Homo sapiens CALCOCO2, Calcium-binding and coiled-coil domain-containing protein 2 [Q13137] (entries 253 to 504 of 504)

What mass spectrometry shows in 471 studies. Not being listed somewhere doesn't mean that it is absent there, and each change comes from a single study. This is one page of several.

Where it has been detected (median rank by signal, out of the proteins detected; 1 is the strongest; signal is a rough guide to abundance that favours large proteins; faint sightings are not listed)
- NCI-H1568 cells | no. 4300 of 7200 (1 study)
- kidney | no. 4000 of 6400 (1 study)
- AC16 cells | no. 4100 of 6500 (2 studies, 4000 to 4200)
- organotypic epidermis | no. 4100 of 6700 (1 study)
- embryonic stem cells | no. 4800 of 9000 (3 studies, 3900 to 4900)
- umbilical vein endothelial cells | no. 4100 of 6500 (1 study)
- cancer-associated fibroblasts | no. 4200 of 6700 (2 studies, 3800 to 4600)
- Ewing sarcoma xenograft tumors (Homo sapiens with Mus musculus) | no. 3800 of 5600 (1 study)
- VCaP cells | no. 4300 of 7100 (1 study)
- head and neck squamous cell carcinoma tumor | no. 4900 of 9200 (1 study)
- pelvis bone marrow | no. 3800 of 5500 (1 study)
- LPS141 cells | no. 4700 of 8200 (1 study)
- myocardium | no. 4000 of 6000 (1 study)
- HAP1 cells | no. 4500 of 7600 (5 studies, 2900 to 6100)
- iPSC-derived astrocytes (Homo sapiens with JC polyomavirus) | no. 4500 of 7600 (1 study)
- skin organoid epidermis | no. 4400 of 7100 (1 study)
- prostate cancer organoids | no. 4400 of 7100 (1 study)
- lentoid bodies | no. 4900 of 8700 (1 study)
- peripheral blood mononuclear cells | no. 4200 of 6500 (2 studies, 3900 to 4600)
- MEG-01 cells | no. 4500 of 7400 (1 study)
- BJ-5ta cells | no. 4200 of 6400 (1 study)
- A673 cells | no. 4200 of 6300 (1 study)
- OVCAR-3 cells | no. 4900 of 8700 (2 studies, 3800 to 6100)
- cancer cell lines | no. 4400 of 6900 (2 studies, 4200 to 4700)
- breast | no. 4500 of 7300 (1 study)
- Calu-3 cells | no. 4600 of 7400 (1 study)
- SKM-1 cells | no. 4200 of 6000 (1 study)
- proximal tubular epithelial cells | no. 4300 of 6400 (1 study)
- Hep3B2.1-7 cells | no. 4400 of 6600 (1 study)
- KM12C cells | no. 4500 of 6800 (1 study)
- SK-N-BE(2) cells | no. 4800 of 7600 (1 study)
- SW1463 cells | no. 5100 of 8600 (1 study)
- cultured breast cell line | no. 4600 of 6900 (1 study)
- colorectal tumor | no. 5600 of 10000 (1 study)
- CD34+ hematopoietic stem/progenitor cells | no. 4700 of 7000 (1 study)
- QBI-293 cells | no. 4700 of 7000 (1 study)
- induced pluripotent stem cells | no. 5100 of 8000 (3 studies, 3200 to 5100)
- HEK293 Flp-In cells | no. 5200 of 8400 (1 study)
- melanoma | no. 4900 of 7300 (1 study)
- RKO cells | no. 4900 of 7300 (3 studies, 2500 to 5000)
- retinal pigment epithelium | no. 4900 of 7100 (1 study)
- metastatic pancreatic ductal adenocarcinoma tumor | no. 4900 of 7000 (1 study)
- iPSC-derived neural cells | no. 5300 of 8300 (1 study)
- MEL202 R625G-DEG cells | no. 5200 of 7900 (1 study)
- H441 cells | no. 5100 of 7600 (1 study)
- NB1 cells | no. 5400 of 8300 (2 studies, 4600 to 6200)
- NCI-H1975 cells | no. 5300 of 7900 (1 study)
- A431 cells | no. 5300 of 7900 (1 study)
- MCF10A cells | no. 5600 of 8400 (2 studies, 4900 to 6200)
- HMy2.C1R cells | no. 5400 of 7700 (1 study)
- leukemic stem/progenitor cells | no. 5500 of 7800 (1 study)
- NCI-H660 cells | no. 6000 of 9500 (1 study)
- SU.86.86 cells | no. 5500 of 7900 (1 study)
- KYSE-270 cells | no. 5700 of 8300 (1 study)
- Flp-In T-REx 293 cells | no. 5700 of 8300 (1 study)
- LNCaP cells | no. 6000 of 8800 (1 study)
- PSN1 cells | no. 6000 of 8900 (1 study)

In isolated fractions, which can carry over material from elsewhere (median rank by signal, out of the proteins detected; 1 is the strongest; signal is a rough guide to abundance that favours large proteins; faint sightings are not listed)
- K562 cells, lysosomal insoluble fraction | no. 52 of 3600 (1 study)
- K562 cells, lysosomes | no. 400 of 3700 (1 study)
- HEK293T cells, lysosomes | no. 340 of 2700 (1 study)
- NB-EBC1 cells, plasma membrane | no. 610 of 5000 (1 study)
- myoblasts, membranes | no. 740 of 3000 (1 study)
- H1299 cells, nuclear inclusions | no. 800 of 3300 (1 study)
- fibroblasts, cytosol | no. 1100 of 6100 (1 study)
- MRC-5 cells, membranes | no. 770 of 2800 (1 study)
- A549 cells, late endosomes (Homo sapiens with Influenza A virus) | no. 1300 of 7200 (1 study)
- fibroblasts, cytosol (Homo sapiens with Murine respirovirus) | no. 1300 of 5900 (1 study)
- MDA-MB-231 cells, cytosol | no. 1300 of 4200 (1 study)

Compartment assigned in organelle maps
- cytosol | SGBS adipocytes, SGBS preadipocytes, A549 cells
- cytosol, including cytoskeleton | HCC827 cells, NCI-H322 cells

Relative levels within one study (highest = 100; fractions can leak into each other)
- BT-549 cells 100, MCF7 cells 68, HCC1937 cells 61, LCC2 cells 50, down to SK-BR-3 cells 31
- HCC1419 cells 100, MCF7 cells 52, T47D cells 50, HCC38 cells 49, down to CAL-51 cells 32
- BT-549 cells 100, MDA-MB-231 cells 78, HCC1937 cells 68, MDA-MB-453 cells 66, down to SUM185PE cells 35
- foreskin fibroblasts 100, embryoid bodies 25, induced pluripotent stem cells 23
- HT-29 cells 100, RKO cells 75, induced pluripotent stem cells 49
- foreskin fibroblasts 100, embryoid bodies 50, embryonic stem cells 50
- REH cells cell surface 100, EBV B lymphoblastoid cells cell surface 13
- Mono-Mac-6 cells 100, UT-7 cells 92, U-937 cells 92, SIG-M5 cells 92, down to OCI-AML5 cells 15
- COG-LL-355h cells 100, COG-LL-319h cells 97, Kasumi-10 cells 95, COG-LL-402h cells 89, down to P12-ICHIKAWA cells 32
- COR-L24 cells 100, TT cells 3, KYSE-270 cells 1, SU.86.86 cells 1
- SNU-387 cells 100, Huh7 cells 66, HLE cells 64, HuH-1 cells 58, down to SNU-182 cells 22
- AsPC-1 cells 100, Panc 10.05 cells 79, PANC-1 cells 71, MIA PaCa-2 cells 61, down to HPAC cells 31
- SNU-387 cells 100, Huh7 cells 66, HLE cells 65, HuH-1 cells 59, down to SNU-182 cells 22
- fractions of MDA-MB-231 cells: blebbisomes 100, motile vesicles 75, large extracellular vesicles 31, small extracellular vesicles 25

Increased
- human A375 melanoma cells | TYW2 knockout vs wild type | 2.4x (n=6)
- human A375 melanoma cells | CR-1-31-B (10 nM, 36 h) vs DMSO | 1.6x (n=4)
- human A549 lung epithelial cells carrying an ISG15-promoter Renilla reporter (AIR cells) | IFN-beta deltaS13 10x vs mock | 1.8x (n=3)
- human A549-hACE2 cells | UNC0642 vs DMSO, SARS-CoV-2 infected | 1.4x (n=2)
- primary B cells isolated from human peripheral blood and cultured | EBV infection (2 days) vs uninfected | 1.7x (n=3)
- primary B cells isolated from human peripheral blood and cultured | EBV infection (4 days) vs uninfected | 1.6x (n=3)
- primary B cells isolated from human peripheral blood and cultured | EBV infection (7 days) vs uninfected | 1.4x (n=3)
- primary B cells isolated from human peripheral blood and cultured | EBV infection (14 days) vs uninfected | 1.5x (n=3)
- primary B cells isolated from human peripheral blood and cultured | EBV infection (28 days) vs uninfected | 1.6x (n=3)
- human Caco-2 cells | TNFa-mix vs untreated | 1.9x (n=6)
- colorectal cancer patient-derived organoid cells expanded in culture | interferon gamma (600 ng/ml, 48 h) vs DMSO vehicle control | 1.8x (n=3)
- primary human coronary artery endothelial cells cultured for 7 days | 1% O2 vs 20% O2 for 7 days | 3.8x (n=5)
- cultured human cells (FamC set) | Torin plus ATR inhibitor vs Torin alone | 1.6x (n=4)
- cultured human cells (FamB set) | Torin plus ATR inhibitor vs Torin alone | 2.2x (n=4)
- human Hap1 cells | chloroquine vs untreated | 3.8x (n=2)
- human Hap1 cells | chloroquine vs untreated, both DDI2 knockout | 3.5x (n=2)
- mitochondria isolated from human HEK293 cells | MG132 vs untreated, in wild type | 1.6x (n=3)
- human HEK293 cells | alternative oxidase expression vs none, in COX6B1 knockout cells | 3.3x (n=3, technical repeats)
- human HEK293 cells | AOX expression in COX6B1 knockout vs COX6B1 knockout | 2.3x (n=3)
- human HEK293T cells | MLN4924 (2 µM, 24 h) vs DMSO | 1.6x (n=3)
- human HEK293T cells | chronic heat stress 39 °C for 4 days vs 37 °C, Hsp90α knockout | 2.4x (n=3)
- human HEK293T cells | chronic heat stress 39 °C for 4 days vs 37 °C, Hsp90β knockout | 1.8x (n=3)
- human HEK293T cells | MG132 vs DMSO in complete medium | 3.7x (n=4)
- human HFF-1 foreskin fibroblasts | HCMV infection (48 h) vs mock, in wild-type cells | 2x (n=4)
- human HFF-1 foreskin fibroblasts | HCMV infection (72 h) vs mock, in wild-type cells | 1.6x (n=4)
- human HFF-1 foreskin fibroblasts | HCMV infection (48 h) vs mock, in ZAP knockout cells | 1.7x (n=4)
- human HFFF-TERT fibroblasts | MG132 (from 2 h after infection) vs no MG132, in vaccinia virus infection at 12 h | 2.2x (n=3)
- human Huh7 hepatoma cells | 10 mM FAC vs untreated | 1.8x (n=4)
- human Huh7 hepatoma cells | 10 mM FAC with copper vs untreated | 1.7x (n=4)
- H9 human embryonic stem cells differentiating into induced neurons by NGN2 induction | day 1 vs day 0 of neuronal differentiation | 3.4x (n=2)
- H9 human embryonic stem cells differentiating into induced neurons by NGN2 induction | day 2 vs day 0 of neuronal differentiation | 3.4x (n=2)
- H9 human embryonic stem cells differentiating into induced neurons by NGN2 induction | day 4 vs day 0 of neuronal differentiation | 2.4x (n=2)
- H9 human embryonic stem cells differentiating into induced neurons by NGN2 induction | day 6 vs day 0 of neuronal differentiation | 2.5x (n=2); this study has 4 more such comparisons
- human H9 embryonic stem cell-derived induced neurons at day 20 of differentiation | ATG12 knockout vs wild type | 2.6x (n=4)
- human KOLF2.1J iPSCs differentiated into neurons in culture | day 7 of neuronal differentiation vs undifferentiated iPSCs | 8.2x (n=5)
- human KOLF2.1J iPSCs differentiated into neurons in culture | day 10 of neuronal differentiation vs undifferentiated iPSCs | 1.6x (n=5)
- human KOLF2.1J iPSCs differentiated into neurons in culture | day 14 of neuronal differentiation vs undifferentiated iPSCs | 3.4x (n=5)
- human KOLF2.1J iPSCs differentiated into neurons in culture | day 21 of neuronal differentiation vs undifferentiated iPSCs | 3x (n=5)
- human KOLF2.1J iPSCs differentiated into neurons in culture | day 28 of neuronal differentiation vs undifferentiated iPSCs | 1.7x (n=5)
- human Ff-I01 iPSCs differentiated into hepatocyte-like cells in 2D culture | day 9 of differentiation vs day 0 iPSCs | 2x (n=3)
- human Ff-I01 iPSCs differentiated into hepatocyte-like cells in 2D culture | day 11 of differentiation vs day 0 iPSCs | 2x (n=3)
- human Ff-I01 iPSCs differentiated into hepatocyte-like cells in 2D culture | day 13 of differentiation vs day 0 iPSCs | 3.2x (n=3)
- human Ff-I01 iPSCs differentiated into hepatocyte-like cells in 2D culture | day 21 of differentiation vs day 0 iPSCs | 1.9x (n=3)
- human jejunal enteroids derived from adult stem cells | apical-out suspension culture vs Matrigel culture, both in differentiation medium for 6 days | 14x (n=4)
- human K562 leukemia cells | CDS2 knockout vs control sgRNA | 1.7x (n=4)
- lysosomes isolated by Lyso-IP from human K562 CRISPRi cells (total lysosomal extract) | MYLIP knockdown vs non-targeting control | 1.7x (n=3)
- lysosomes isolated by Lyso-IP from human K562 CRISPRi cells (total lysosomal extract) | ATP6V1E1 knockdown vs non-targeting control | 5.6x (n=3)
- liver tissue from patients with hepatocellular carcinoma | hepatocellular carcinoma tumor vs adjacent non-tumor tissue | 2.3x (n=124)
- membrane proteins from human lung adenocarcinoma cell lines | CL1-5 cell line vs CL1-0 cell line | quantified only in CL1-5 (n=3)
- human MDA-MB-231 breast cancer cells | PLXNB2 siRNA knockdown vs control siRNA, both as clusters | 1.9x (n=3)
- human MDA-MB-231 breast cancer cells | palbociclib (7 days) vs DMSO, in serum-containing medium | 1.8x (n=2)
- human MDA-MB-231 breast cancer cells | palbociclib (7 days) vs DMSO, serum-free medium for the last 24 h | 1.6x (n=3)
- human NCI-H1944 lung adenocarcinoma cells | IFN-γ (48 h) vs no IFN-γ, both with negative control siRNA | 1.6x (n=3)
- human NCI-H1944 lung adenocarcinoma cells | IFN-γ (48 h) vs no IFN-γ, both with PTP4A1 siRNA | 1.7x (n=3)
- human OCI-Ly18 diffuse large B cell lymphoma cells | DOT1L inhibitor plus EZH2 inhibitor vs DMSO | 1.6x (n=4)
- human OCI-Ly7 diffuse large B cell lymphoma cells | EZH2 inhibitor vs DMSO | 1.9x (n=4)
- human OMM2.5 uveal melanoma cells expressing Cas9 with a doxycycline-inducible CDS2 sgRNA | doxycycline-induced CDS2 knockout vs DMSO vehicle | 1.7x (n=3)
- human OVCAR-8 ovarian cancer cells | ATG9A knockout vs sgGAL4 control | 3x (n=3)
- human PANC-1 pancreatic cancer cells | RMC-7977 (168 h) vs DMSO | 1.6x (n=3)
- human pancreatic ductal adenocarcinoma cells | JWJ-01-306 (5 days) vs DMSO | 1.6x (n=3)
- human PC3 prostate cancer cells vs human RWPE-1 benign prostate epithelial cells | PC3 prostate cancer cells vs benign RWPE-1 cells, both in MEM | 2.2x (n=3)
- human RPE1 cells arrested in G1 with palbociclib | palbociclib alone (enlarged) vs palbociclib plus Torin1 for 6 days | 2x (n=3)
- human RPE1 cells arrested in G1 with palbociclib | enlarged cells vs contact-inhibited cells, both in palbociclib for 6 days | 1.4x (n=3)
- human SK-MEL-2 melanoma cells | CDS2 knockout vs control sgRNA | 2.4x (n=4)
- human SK-N-BE2 neuroblastoma cells | VZV infection (48 h) vs uninfected | 1.6x (n=12)
- human SK-N-BE2 neuroblastoma cells | VZV infection (30 h) vs uninfected | 1.6x (n=4)
- human SNU-C5 colorectal cancer cells | IFNγ priming vs no priming, both infected with EPEC-0 for 2 h | 1.5x (n=2)
- human SNU-C5 colorectal cancer cells | IFNγ priming vs no priming, both infected with EPEC-1 for 2 h | 1.6x (n=2)
- human TOV-112D ovarian cancer cells treated with transfection reagent | tRNALeu(TAA) transfection vs no tRNA, both with 100 nM camptothecin | 1.6x (n=3)
- small extracellular vesicles from human triple-negative breast cancer cells | chloroquine vs untreated | 2.5x (n=3)
- small extracellular vesicles from human triple-negative breast cancer cells | chloroquine vs untreated, both in MAP1LC3B knockout | 2.4x (n=2)
- human naive pluripotent stem cells differentiated in 2D culture toward trophectoderm | 2% DMSO vs N2B27 medium without DMSO | 2.3x
- human U251 glioblastoma cells under continuous temozolomide treatment | temozolomide for 3 days vs untreated | 1.7x (n=5)
- human U251 glioblastoma cells under continuous temozolomide treatment | temozolomide for 6 days vs untreated | 1.8x (n=5)
- human U251 glioblastoma cells under continuous temozolomide treatment | temozolomide for 10 days vs untreated | 1.8x (n=5)
- human U251 glioblastoma cells under continuous temozolomide treatment | temozolomide for 13 days vs untreated | 1.5x (n=5)
- human U251 glioblastoma cells under continuous temozolomide treatment | temozolomide for 21 days vs untreated | 1.7x (n=5)
- human VCaP prostate cancer cells after 2 days in hormone-deprived medium | 1 nM R1881 for 28 h vs DMSO | 1.5x (n=3)

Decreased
- human A549 cells | PR8 wild-type influenza A virus infection vs mock | 1.5x (n=6)
- human A549 lung epithelial cells | A. baumannii outer membrane vesicles (100 μg/ml, 3 h) vs PBS | 1.6x (n=5)
- cultured human cells | covalent PIN1 inhibitor CL71 vs DMSO | 1.5x (n=2)
- cultured human cells | covalent PIN1 inhibitor CL74 vs DMSO | 1.3x (n=2)
- cultured human cells (FamC set) | Torin vs DMSO | 1.5x (n=4)
- cultured human cells (FamC set) | Torin plus CK2 inhibitor vs Torin alone | 1.4x (n=4)
- cultured human cells (FamB set) | Torin vs DMSO | 1.6x (n=4)
- extracellular matrix purified from cultured human dermal fibroblasts with inducible shRNA, treated with sorbitol | doxycycline-induced anti-PRSS35 shRNA vs anti-PRSS35 shRNA without doxycycline (DMSO) | 1.7x (n=3)
- human HEK293 cells | BI03058451 (1 µM, 24 h) vs DMSO | 1.9x (n=3)
- human HEK293 cells | cycloheximide (100 µg/ml, 24 h) vs DMSO | 2x (n=3)
- human HEK293 cells | CC-885 (1 µM, 24 h) vs DMSO | 1.8x (n=3)
- human HEK293 cells | COX6B1 knockout vs wild type | 2.5x (n=3)
- human HEK293 cells | SDHA knockout vs control | 1.7x (n=3)
- human HEK293 wild-type cells | hypoxia (1% O2, 1 week) vs normoxia (21% O2) | 1.9x (n=3)
- human HEK293T cells | DMAC1 knockout vs wild type | 1.5x (n=3)
- human HEK293T cells | cysteine-free medium vs complete medium (24 h) | 1.8x (n=4)
- human HFFF-TERT fibroblasts | vaccinia virus 6 h vs 18 h mock | 1.3x (n=3)
- human HFFF-TERT fibroblasts | vaccinia virus 8 h vs 18 h mock | 1.5x (n=3)
- human HFFF-TERT fibroblasts | vaccinia virus 12 h vs 18 h mock | 2x (n=3)
- human HFFF-TERT fibroblasts | vaccinia virus 18 h vs 18 h mock | 2.5x (n=3)
- human HMC3 microglial cells | narciclasine (24 h) vs DMSO | 1.6x (n=3)
- human induced pluripotent stem cells 201B7 vs human dermal fibroblasts HDF1388 in culture | iPSC 201B7 vs parental dermal fibroblasts | 3.6x (n=3)
- human K562 chronic myeloid leukemia cells and their imatinib-resistant derivative ImR | imatinib vs untreated in K562 | 1.5x (n=4)
- immortalized human KM155C25 skeletal muscle satellite cells | differentiation day 1 (24 h) vs proliferating myoblasts (day -1) | 1.7x (n=3)
- immortalized human KM155C25 skeletal muscle satellite cells | differentiation day 2 (48 h) vs proliferating myoblasts (day -1) | 1.7x (n=3)
- immortalized human KM155C25 skeletal muscle satellite cells | differentiation day 3 (72 h) vs proliferating myoblasts (day -1) | 1.5x (n=3)
- immortalized human KM155C25 skeletal muscle satellite cells | differentiation day 4 (96 h) vs proliferating myoblasts (day -1) | 1.3x (n=3)
- human MCF7 breast cancer cells | long-term estrogen-deprived (LTED) cells in their own estrogen-free medium vs parental cells in normal medium | 1.7x (n=3)
- human MCF7 breast cancer cells | long-term estrogen deprivation vs parental regular medium | 1.6x (n=3)
- human MDA-MB-231 breast cancer cells | CD44 siRNA knockdown vs control | 1.7x (n=3)
- human MDA-MB-231 breast cancer cells | Melbourne Medium vs conventional DMEM, both in 2D culture | 2x (n=4)
- human MM.1S multiple myeloma cells | YKL-06-102 (24 h) vs DMSO | 1.4x (n=2)
- human MM.1S multiple myeloma cells | E14 (1 µM, 18 h) vs DMSO | 2.3x (n=4)
- human PANC-1 pancreatic cancer cells | PRLX-93936 (500 nM, 10 h) vs DMSO | 1.6x (n=3)
- human PaTu-8902 pancreatic cancer cells | 5 uM brequinar (7 days) vs DMSO | 2x (n=3)
- human PaTu-8988T pancreatic cancer cells | 5 uM brequinar (24 h) vs DMSO | 1.5x (n=3)
- human PC3 cells | compound T (48 h) vs DMSO | 2.8x (n=3)
- primary human hepatocytes in culture | diclofenac (6 h) vs untreated | 3x (n=3)
- human ReNcell neural stem cells differentiated into neurons | day 18 vs day 0 of neuronal induction, 3D culture | 1.3x (n=2)
- human SW1222 colorectal cancer cells | hypoxia vs normoxia, both at pH 6.4 | 2x (n=3)
- human SW1222 colorectal cancer cells | acidic pH 6.4 vs pH 7.4, both in hypoxia | 1.5x (n=3)
- human THP-1 cells | Semliki Forest virus infection vs mock | 4x (n=4)
- PMA-differentiated human THP-1 macrophages | MVA infection (4 h) vs mock-infected (4 h) | 2.1x (n=2)
- PMA-differentiated human THP-1 macrophages | MVA infection (12 h) vs mock-infected (12 h) | 3.4x (n=2)
- PMA-differentiated human THP-1 macrophages | MVA infection with cytosine arabinoside (12 h) vs mock-infected (12 h) | 3x (n=2)
- PMA-differentiated human THP-1 macrophages vs human THP-1 cells | PMA-differentiated M0 macrophages vs undifferentiated THP-1 monocytes | 2.5x (n=3)
- human WI-38 fibroblast cells | aging vs control | 2x

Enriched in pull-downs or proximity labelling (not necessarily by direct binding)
- anti-p62 immunoprecipitates from human A549 cells vs IgG control immunoprecipitates from human A549 cells | p62 pull-down vs IgG control, untreated cells | 6.8x (n=4)
- streptavidin pull-downs of biotinylated ubiquitin probes from human cell lysate | Ub-ADPr probe pull-down vs Ub75 control probe, without H2O2 | quantified only in Ub-ADPr no H2O2 (n=3)
- anti-EED pull-downs from human fibroblasts vs anti-IgG pull-downs from human fibroblasts | EED pull-down vs IgG control, cycling cells | 8.5x (n=3)
- anti-EZH1 pull-downs from human fibroblasts vs anti-IgG pull-downs from human fibroblasts | EZH1 pull-down vs IgG control, quiescent cells | 4.8x (n=3)
- lysosome immunoprecipitates (LysoIP, HA-tagged) from patient-derived glioblastoma stem-like cells vs FLAG-tag control immunoprecipitates from patient-derived glioblastoma stem-like cells | HA lysosome IP vs FLAG control IP, both mepazine-treated | quantified only in HA mepazine (n=4)
- anti-FLAG pull-downs from human HEK293T cells | FLAG-GABARAPL1 pull-down vs control | quantified only in GABARAPL1 WT (n=2)
- Strep-Tactin pull-downs from human HEK293T cell lysate | ubiquitin pull-down vs empty beads | quantified only in ubiquitin (n=3)
- streptavidin pull-downs from human HEK293T (Flp-In T-REx 293) cells with tetracycline-induced expression of the biotin ligase BirA*, grown with biotin | PSMC2-BirA* pull-down vs BirA* alone | 6.8x (n=4)
- APEX proximity-labelling pull-downs from human HEK293T cells | APEX-p62 pull-down vs APEX alone | quantified only in APEX-p62 (n=5)
- streptavidin pull-downs of biotinylated AviTag-ubiquitin from human HEK293T cells co-expressing HA-BirA fusions | BirA-TRIM2 wild type vs BirA alone, no proteasome inhibitor | 2.1x (n=2)
- human Group 3 medulloblastoma cells | NDP52 IP vs control IP, both irradiated | 33x (n=3)
- TNF receptor complexes pulled down with TNF from human melanoma cells | biotinylated TNF pulldown vs unlabeled TNF control | 49x (n=3)
- anti-IgG, anti-CXXC1 and anti-SETD1 immunoprecipitations from human multiple myeloma cells | CXXC1 pull-down vs IgG control | quantified only in CXXC1 IP (n=4)
- streptavidin pull-downs of biotinylated proteins from human RKO cells expressing TurboID-TRIM52 vs streptavidin pull-downs of biotinylated proteins from human RKO cells expressing TurboID-EGFP | TurboID-TRIM52 pull-down vs TurboID-EGFP pull-down, both with epoxomicin | 3.5x (n=3)
- streptavidin pull-downs from VPS37A knockout human U-2 OS cells expressing FLAG-APEX2, starved for 90 min | APEX2-LC3B pull-down vs APEX2 alone | 14x (n=3)
- APEX2 proximity-labelling streptavidin pull-downs from human U2OS Flp-In T-REx cells expressing mitochondria-anchored FRB-FIS1 | APEX2-ULK1-K46I vs APEX2 alone, both tethered to mitochondria | 3.4x (n=3)

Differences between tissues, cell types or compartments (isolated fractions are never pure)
- Homo sapiens A549 cells | late vs early endosomes, infected without amphotericin B | 2.9x higher (n=3)
- Homo sapiens CD4+ T cells | nucleus vs cytosol, resting cells | 1.7x lower (n=3)
- Homo sapiens CD4+ T cells | membrane/organelle fraction vs cytosol, resting cells | 1.4x lower (n=3)
- Homo sapiens | fibroblasts vs iPSCs | 4.3x higher (n=3)
- Homo sapiens | foreskin fibroblasts vs H9 embryonic stem cells | 2x higher (n=3)
- Homo sapiens | foreskin fibroblasts vs HS980 embryonic stem cells | 1.5x higher (n=3)
- Homo sapiens | immortalized HCMEC/D3 cells vs primary HBMVEC | 1.7x higher (n=3)
- Homo sapiens | HepG2 cells vs PH5CH hepatocytes | 2x higher (n=3)
- Homo sapiens | HLE cells vs PH5CH hepatocytes | 2.4x higher (n=3)
- Homo sapiens | HT-29 cells vs iPSCs | 2x higher (n=3)
- extracellular vesicles from human MDA-MB-231 breast cancer cells | MoVes vs small EVs | 3.1x higher (n=3)
- Homo sapiens | islets vs exocrine tissue, non-pregnant | 1.5x higher (n=6)
- Homo sapiens | RKO cells vs iPSCs | 1.5x higher (n=3)
- Homo sapiens | SCC-25 cells vs HSC-6 cells | 11x higher (n=3)

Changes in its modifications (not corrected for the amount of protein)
- K281 ubiquitylation (GlyGly on lysine) (Q13137): left atrial appendage tissue of patients undergoing cardiac valve surgery | atrial fibrillation vs sinus rhythm | 1.7x higher (n=3)
- K299 ubiquitylation (diGly remnant) (Q13137): human HAP1 cells | GCN2 knockout vs AAVS1 control, both treated with azacytidine (4 h) | 2.5x lower (n=3)
- K299 ubiquitylation (GlyGly on lysine) (Q13137): left atrial appendage tissue of patients undergoing cardiac valve surgery | atrial fibrillation vs sinus rhythm | 1.9x higher (n=3)
- K339 ubiquitylation (GlyGly on lysine) (Q13137): left atrial appendage tissue of patients undergoing cardiac valve surgery | atrial fibrillation vs sinus rhythm | 1.8x higher (n=3)
- K395 ubiquitination (GlyGly-Lys) (Q13137): human A549-ACE2 cells | SARS-CoV-2 infection (24 h) vs mock | 2.1x lower (n=4)
- S271 phosphorylation (Q13137): human PANC-1 pancreatic carcinoma cells | vvDD-IL2 vaccinia virus infection vs mock | 1.7x higher (n=4)
- S355 phosphorylation (Q13137): differentiated human SGBS adipocytes at day 12 | 2 µM rosiglitazone vs solvent control | 1.9x higher (n=4)
- S388 phosphorylation (Q13137): human cardiac myocytes (HCM) in culture | 10% serum (10 min) vs untreated | 36x higher (n=4)
- S388 phosphorylation (Q13137): human DLD-1 cells | 10% serum (10 min) vs untreated | 2.9x higher (n=4)
- S388 phosphorylation (Q13137): human MIA PaCa-2 cells | 10% serum (10 min) vs untreated | 24x higher (n=4)
- S390 phosphorylation (Q13137): human HaCaT cells | 10% serum (10 min) vs untreated | 2.5x lower (n=4)
- S390 phosphorylation (Q13137): human PANC-1 pancreatic carcinoma cells | vvDD-IL2 vaccinia virus infection vs mock | 1.4x lower (n=4)
- S445 phosphorylation (Q13137): human PANC-1 pancreatic carcinoma cells | vvDD-IL2 vaccinia virus infection vs mock | 1.4x higher (n=4)